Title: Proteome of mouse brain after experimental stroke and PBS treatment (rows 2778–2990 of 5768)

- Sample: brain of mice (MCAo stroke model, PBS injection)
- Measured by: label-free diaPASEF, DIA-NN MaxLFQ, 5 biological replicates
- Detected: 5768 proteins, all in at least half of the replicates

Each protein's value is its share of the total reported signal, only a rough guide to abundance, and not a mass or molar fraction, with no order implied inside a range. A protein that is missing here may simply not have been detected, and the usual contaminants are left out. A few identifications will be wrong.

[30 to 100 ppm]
{"gene name": "Acan", "name": "Aggrecan core protein"}
{"gene name": "Acbd3", "name": "Golgi resident protein GCP60"}
{"gene name": "Ado", "name": "2-aminoethanethiol dioxygenase"}
{"gene name": "Ak2", "name": "Adenylate kinase 2, mitochondrial"}
{"gene name": "Akap10", "name": "A-kinase anchor protein 10, mitochondrial"}
{"gene name": "Ap3s2", "name": "AP-3 complex subunit sigma-2"}
{"gene name": "Apba1", "name": "Amyloid-beta A4 precursor protein-binding family A member 1"}
{"gene name": "Apeh", "name": "Acylamino-acid-releasing enzyme"}
{"gene name": "Aqp4", "name": "Aquaporin-4"}
{"gene name": "Arap2", "name": "Arf-GAP with Rho-GAP domain, ANK repeat and PH domain-containing protein 2"}
{"gene name": "Arfgap2", "name": "ADP-ribosylation factor GTPase-activating protein 2"}
{"gene name": "Arfgap3", "name": "ADP-ribosylation factor GTPase-activating protein 3"}
{"gene name": "Arhgef9", "name": "Rho guanine nucleotide exchange factor 9"}
{"gene name": "Asl", "name": "Argininosuccinate lyase"}
{"gene name": "Bax", "name": "Apoptosis regulator BAX"}
{"gene name": "Bcs1l", "name": "Mitochondrial chaperone BCS1"}
{"gene name": "Bnip3l", "name": "BCL2/adenovirus E1B 19 kDa protein-interacting protein 3-like"}
{"gene name": "Bola1", "name": "BolA-like protein 1"}
{"gene name": "Bola2", "name": "BolA-like protein 2"}
{"gene name": "Brcc3", "name": "Lys-63-specific deubiquitinase BRCC36"}
{"gene name": "Brox", "name": "BRO1 domain-containing protein BROX"}
{"gene name": "C1qa", "name": "Complement C1q subcomponent subunit A"}
{"gene name": "Cacng8", "name": "Voltage-dependent calcium channel gamma-8 subunit"}
{"gene name": "Camsap2", "name": "Calmodulin-regulated spectrin-associated protein 2"}
{"gene name": "Capn7", "name": "Calpain-7"}
{"gene name": "Cbx5", "name": "Chromobox protein homolog 5"}
{"gene name": "Ccar1", "name": "Cell division cycle and apoptosis regulator protein 1"}
{"gene name": "Ccdc25", "name": "Coiled-coil domain-containing protein 25"}
{"gene name": "Ccdc88a", "name": "Girdin"}
{"gene name": "Ccdc93", "name": "Coiled-coil domain-containing protein 93"}
{"gene name": "Cdc42bpa", "name": "Serine/threonine-protein kinase MRCK alpha"}
{"gene name": "Cdh11", "name": "Cadherin-11"}
{"gene name": "Ciao1", "name": "Probable cytosolic iron-sulfur protein assembly protein CIAO1"}
{"gene name": "Cmip", "name": "C-Maf-inducing protein"}
{"gene name": "Cmpk2", "name": "UMP-CMP kinase 2, mitochondrial"}
{"gene name": "Cnbp", "name": "CCHC-type zinc finger nucleic acid binding protein"}
{"gene name": "Coasy", "name": "Bifunctional coenzyme A synthase"}
{"gene name": "Cops7a", "name": "COP9 signalosome complex subunit 7a"}
{"gene name": "Coro6", "name": "Coronin-6"}
{"gene name": "Cpm", "name": "Carboxypeptidase M"}
{"gene name": "Cpne5", "name": "Copine-5"}
{"gene name": "Creld1", "name": "Protein disulfide isomerase Creld1"}
{"gene name": "Csnk1g3", "name": "Casein kinase I isoform gamma-3"}
{"gene name": "Cspg4", "name": "Chondroitin sulfate proteoglycan 4"}
{"gene name": "Ctnna1", "name": "Catenin alpha-1"}
{"gene name": "Ctps1", "name": "CTP synthase 1"}
{"gene name": "Cxadr", "name": "Coxsackievirus and adenovirus receptor homolog"}
{"gene name": "Cyld", "name": "Ubiquitin carboxyl-terminal hydrolase CYLD"}
{"gene name": "Cyth3", "name": "Cytohesin-3"}
{"gene name": "Dazap1", "name": "DAZ-associated protein 1"}
{"gene name": "Ddc", "name": "Aromatic-L-amino-acid decarboxylase"}
{"gene name": "Ddx39b", "name": "Spliceosome RNA helicase Ddx39b"}
{"gene name": "Dgkb", "name": "Diacylglycerol kinase beta"}
{"gene name": "Dgke", "name": "Diacylglycerol kinase epsilon"}
{"gene name": "Dglucy", "name": "D-glutamate cyclase, mitochondrial"}
{"gene name": "Dhodh", "name": "Dihydroorotate dehydrogenase (quinone), mitochondrial"}
{"gene name": "Dis3l2", "name": "DIS3-like exonuclease 2"}
{"gene name": "Dmxl1", "name": "DmX-like protein 1"}
{"gene name": "Dnm2", "name": "Dynamin-2"}
{"gene name": "Ech1", "name": "Delta(3,5)-Delta(2,4)-dienoyl-CoA isomerase, mitochondrial"}
{"gene name": "Eif2b1", "name": "Translation initiation factor eIF2B subunit alpha"}
{"gene name": "Eps15", "name": "Epidermal growth factor receptor substrate 15"}
{"gene name": "Ermn", "name": "Ermin"}
{"gene name": "Ero1a", "name": "ERO1-like protein alpha"}
{"gene name": "Esyt2", "name": "Extended synaptotagmin-2"}
{"gene name": "Exoc8", "name": "Exocyst complex component 8"}
{"gene name": "Faf1", "name": "FAS-associated factor 1"}
{"gene name": "Fam120c", "name": "Constitutive coactivator of PPAR-gamma-like protein 2"}
{"gene name": "Fam241b", "name": "Protein FAM241B"}
{"gene name": "Fbxo22", "name": "F-box only protein 22"}
{"gene name": "Fbxo3", "name": "F-box only protein 3"}
{"gene name": "Fmnl1", "name": "Formin-like protein 1"}
{"gene name": "Fxr1", "name": "RNA-binding protein FXR1"}
{"gene name": "Gad1", "name": "Glutamate decarboxylase 1"}
{"gene name": "Gba2", "name": "Non-lysosomal glucosylceramidase"}
{"gene name": "Gclm", "name": "Glutamate--cysteine ligase regulatory subunit"}
{"gene name": "Gfra2", "name": "GDNF family receptor alpha-2"}
{"gene name": "Git2", "name": "ARF GTPase-activating protein GIT2"}
{"gene name": "Glrx", "name": "Glutaredoxin-1"}
{"gene name": "Gmppb", "name": "Mannose-1-phosphate guanylyltransferase catalytic subunit beta"}
{"gene name": "Golga4", "name": "Golgin subfamily A member 4"}
{"gene name": "Hcfc1", "name": "Host cell factor 1"}
{"gene name": "Hcn2", "name": "Potassium/sodium hyperpolarization-activated cyclic nucleotide-gated channel 2"}
{"gene name": "Hdac6", "name": "Protein deacetylase HDAC6"}
{"gene name": "Heca", "name": "Hdc homolog, cell cycle regulator"}
{"gene name": "Hnmt", "name": "Histamine N-methyltransferase"}
{"gene name": "Hscb", "name": "Iron-sulfur cluster co-chaperone protein HscB"}
{"gene name": "Hsdl2", "name": "Hydroxysteroid dehydrogenase-like protein 2"}
{"gene name": "Ipo9", "name": "Importin-9"}
{"gene name": "Isoc1", "name": "Isochorismatase domain-containing protein 1"}
{"gene name": "Itga1", "name": "Integrin alpha-1"}
{"gene name": "Iws1", "name": "Protein IWS1 homolog"}
{"gene name": "Kcnn2", "name": "Small conductance calcium-activated potassium channel protein 2"}
{"gene name": "Kcnt1", "name": "Potassium channel subfamily T member 1"}
{"gene name": "Klc1", "name": "Kinesin light chain 1"}
{"gene name": "Lamp2", "name": "Lysosome-associated membrane glycoprotein 2"}
{"gene name": "Lamtor5", "name": "Ragulator complex protein LAMTOR5"}
{"gene name": "Lrfn2", "name": "Leucine-rich repeat and fibronectin type-III domain-containing protein 2"}
{"gene name": "Lrrc49", "name": "Leucine-rich repeat-containing protein 49"}
{"gene name": "Lrrc73", "name": "Gm88 protein"}
{"gene name": "Lrrc75a", "name": "Leucine-rich repeat-containing protein 75A"}
{"gene name": "Lrrc8a", "name": "Volume-regulated anion channel subunit LRRC8A"}
{"gene name": "Lrrc8c", "name": "Volume-regulated anion channel subunit LRRC8C"}
{"gene name": "Lrrtm4", "name": "Leucine-rich repeat transmembrane neuronal protein 4"}
{"gene name": "Ltn1", "name": "E3 ubiquitin-protein ligase listerin"}
{"gene name": "Maip1", "name": "m-AAA protease-interacting protein 1, mitochondrial"}
{"gene name": "Mapk10", "name": "Mitogen-activated protein kinase 10"}
{"gene name": "Meak7", "name": "MTOR-associated protein MEAK7"}
{"gene name": "Mesd", "name": "LRP chaperone MESD"}
{"gene name": "Mief1", "name": "Mitochondrial dynamics protein MID51"}
{"gene name": "Mlycd", "name": "Malonyl-CoA decarboxylase, mitochondrial"}
{"gene name": "Mpdz", "name": "Multiple PDZ domain protein"}
{"gene name": "Mpi", "name": "Mannose-6-phosphate isomerase"}
{"gene name": "Mrpl10", "name": "Large ribosomal subunit protein uL10m"}
{"gene name": "Mrpl9", "name": "Large ribosomal subunit protein bL9m"}
{"gene name": "Naa25", "name": "N-alpha-acetyltransferase 25, NatB auxiliary subunit"}
{"gene name": "Naa35", "name": "N-alpha-acetyltransferase 35, NatC auxiliary subunit"}
{"gene name": "Naca", "name": "Nascent polypeptide-associated complex subunit alpha, muscle-specific form"}
{"gene name": "Nck2", "name": "Cytoplasmic protein NCK2"}
{"gene name": "Ndufb2", "name": "NADH dehydrogenase [ubiquinone] 1 beta subcomplex subunit 2, mitochondrial"}
{"gene name": "Nek7", "name": "Serine/threonine-protein kinase Nek7"}
{"gene name": "Nln", "name": "Neurolysin, mitochondrial"}
{"gene name": "Nlrx1", "name": "NLR family member X1"}
{"gene name": "Nop56", "name": "Nucleolar protein 56"}
{"gene name": "Nova2", "name": "RNA-binding protein Nova-2"}
{"gene name": "Nrxn2", "name": "Neurexin-2"}
{"gene name": "Nt5c3b", "name": "7-methylguanosine phosphate-specific 5'-nucleotidase"}
{"gene name": "Nudt2", "name": "Bis(5'-nucleosyl)-tetraphosphatase [asymmetrical]"}
{"gene name": "Nup93", "name": "Nuclear pore complex protein Nup93"}
{"gene name": "Orai2", "name": "Protein orai-2"}
{"gene name": "Osbp2", "name": "Oxysterol-binding protein 2"}
{"gene name": "Paox", "name": "Peroxisomal N(1)-acetyl-spermine/spermidine oxidase"}
{"gene name": "Pde8b", "name": "High affinity cAMP-specific and IBMX-insensitive 3',5'-cyclic phosphodiesterase 8B"}
{"gene name": "Pfdn5", "name": "Prefoldin subunit 5"}
{"gene name": "Pigt", "name": "GPI-anchor transamidase component PIGT"}
{"gene name": "Pnpo", "name": "Pyridoxine-5'-phosphate oxidase"}
{"gene name": "Ppm1b", "name": "Protein phosphatase 1B"}
{"gene name": "Ppp1r8", "name": "Nuclear inhibitor of protein phosphatase 1"}
{"gene name": "Prickle1", "name": "Prickle-like protein 1"}
{"gene name": "Prkab2", "name": "5'-AMP-activated protein kinase subunit beta-2"}
{"gene name": "Prkg2", "name": "cGMP-dependent protein kinase 2"}
{"gene name": "Ptpn3", "name": "Tyrosine-protein phosphatase non-receptor type 3"}
{"gene name": "Ptpn9", "name": "Tyrosine-protein phosphatase non-receptor type 9"}
{"gene name": "Ptprn2", "name": "Receptor-type tyrosine-protein phosphatase N2"}
{"gene name": "Rab11fip2", "name": "Rab11 family-interacting protein 2"}
{"gene name": "Rab12", "name": "Ras-related protein Rab-12"}
{"gene name": "Rab8a", "name": "Ras-related protein Rab-8A"}
{"gene name": "Rabep1", "name": "Rab GTPase-binding effector protein 1"}
{"gene name": "Ralgapa1", "name": "Ral GTPase-activating protein subunit alpha-1"}
{"gene name": "Rangap1", "name": "Ran GTPase-activating protein 1"}
{"gene name": "Rbm17", "name": "Splicing factor 45"}
{"gene name": "Rcc2", "name": "Protein RCC2"}
{"gene name": "Rnh1", "name": "Ribonuclease inhibitor"}
{"gene name": "Rragc", "name": "Ras-related GTP-binding protein C"}
{"gene name": "Rtn4rl1", "name": "Reticulon-4 receptor-like 1"}
{"gene name": "S100a1", "name": "Protein S100-A1"}
{"gene name": "Samhd1", "name": "Deoxynucleoside triphosphate triphosphohydrolase SAMHD1"}
{"gene name": "Scn1a", "name": "Sodium channel protein type 1 subunit alpha"}
{"gene name": "Sf3b6", "name": "Splicing factor 3B subunit 6"}
{"gene name": "Shfl", "name": "Shiftless antiviral inhibitor of ribosomal frameshifting protein homolog"}
{"gene name": "Slc16a1", "name": "Monocarboxylate transporter 1"}
{"gene name": "Slc1a4", "name": "Neutral amino acid transporter A"}
{"gene name": "Slc25a13", "name": "Electrogenic aspartate/glutamate antiporter SLC25A13, mitochondrial"}
{"gene name": "Slc25a31", "name": "ADP/ATP translocase 4"}
{"gene name": "Slc44a2", "name": "Choline transporter-like protein 2"}
{"gene name": "Slc6a9", "name": "Sodium- and chloride-dependent glycine transporter 1"}
{"gene name": "Slc7a11", "name": "Cystine/glutamate transporter"}
{"gene name": "Smarca4/Smarca2", "name": "SWI/SNF-related matrix-associated actin-dependent regulator of chromatin subfamily A member 4"}
{"gene name": "Snx1", "name": "Sorting nexin-1"}
{"gene name": "Snx24", "name": "Sorting nexin-24"}
{"gene name": "Snx7", "name": "Sorting nexin-7"}
{"gene name": "Spag9", "name": "C-Jun-amino-terminal kinase-interacting protein 4"}
{"gene name": "Specc1", "name": "Cytospin-B"}
{"gene name": "Srsf4", "name": "Serine/arginine-rich splicing factor 4"}
{"gene name": "Ssr1", "name": "Translocon-associated protein subunit alpha"}
{"gene name": "Ssrp1", "name": "FACT complex subunit SSRP1"}
{"gene name": "Syt5", "name": "Synaptotagmin-5"}
{"gene name": "Tacc1", "name": "Transforming acidic coiled-coil-containing protein 1"}
{"gene name": "Taok2", "name": "Serine/threonine-protein kinase TAO2"}
{"gene name": "Tfam", "name": "Transcription factor A, mitochondrial"}
{"gene name": "Thsd7a", "name": "Thrombospondin type-1 domain-containing protein 7A"}
{"gene name": "Tial1", "name": "Nucleolysin TIAR"}
{"gene name": "Tiam2", "name": "Rho guanine nucleotide exchange factor TIAM2"}
{"gene name": "Timm50", "name": "Mitochondrial import inner membrane translocase subunit TIM50"}
{"gene name": "Tmem126a", "name": "Transmembrane protein 126A"}
{"gene name": "Tmem167a", "name": "Protein kish-A"}
{"gene name": "Tmem87a", "name": "Transmembrane protein 87A"}
{"gene name": "Tmsb4x", "name": "Thymosin beta-4"}
{"gene name": "Tnks1bp1", "name": "182 kDa tankyrase-1-binding protein"}
{"gene name": "Tpd52", "name": "Tumor protein D52"}
{"gene name": "Trappc5", "name": "Trafficking protein particle complex subunit 5"}
{"gene name": "Tsc1", "name": "Hamartin"}
{"gene name": "Tsc2", "name": "Tuberin"}
{"gene name": "Txndc17", "name": "Thioredoxin domain-containing protein 17"}
{"gene name": "Ubl5", "name": "Ubiquitin-like protein 5"}
{"gene name": "Ublcp1", "name": "Ubiquitin-like domain-containing CTD phosphatase 1"}
{"gene name": "Ubr1", "name": "E3 ubiquitin-protein ligase UBR1"}
{"gene name": "Ufc1", "name": "Ubiquitin-fold modifier-conjugating enzyme 1"}
{"gene name": "Unc5a", "name": "Netrin receptor UNC5A"}
{"gene name": "Upf2", "name": "Regulator of nonsense transcripts 2"}
{"gene name": "Uqcc2", "name": "Ubiquinol-cytochrome c reductase complex assembly factor 2"}
{"gene name": "Usp4", "name": "Ubiquitin carboxyl-terminal hydrolase 4"}
{"gene name": "Utrn", "name": "Utrophin"}
{"gene name": "Vbp1", "name": "Prefoldin subunit 3"}
{"gene name": "Vldlr", "name": "Very low-density lipoprotein receptor"}
{"gene name": "Vma21", "name": "Vacuolar ATPase assembly integral membrane protein Vma21"}
{"gene name": "Vps13a", "name": "Intermembrane lipid transfer protein VPS13A"}
{"gene name": "Vps33a", "name": "Vacuolar protein sorting-associated protein 33A"}
{"gene name": "Vps36", "name": "Vacuolar protein-sorting-associated protein 36"}
{"gene name": "Vps41", "name": "Vacuolar protein sorting-associated protein 41 homolog"}
{"gene name": "Vps53", "name": "Vacuolar protein sorting-associated protein 53 homolog"}
{"gene name": "Wwox", "name": "WW domain-containing oxidoreductase"}
{"gene name": "Zdhhc17", "name": "Palmitoyltransferase ZDHHC17"}